## Coatomer subunit alpha (ROHU_036037), Labeo rohita

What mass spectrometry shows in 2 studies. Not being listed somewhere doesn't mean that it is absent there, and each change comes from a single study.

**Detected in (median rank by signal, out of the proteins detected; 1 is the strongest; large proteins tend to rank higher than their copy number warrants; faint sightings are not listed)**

- intestine [rank 210 of 2000 (1 study)]
- kidney (Labeo rohita with Edwardsiella tarda) [rank 180 of 660 (1 study)]
- kidney [rank 520 of 820 (1 study)]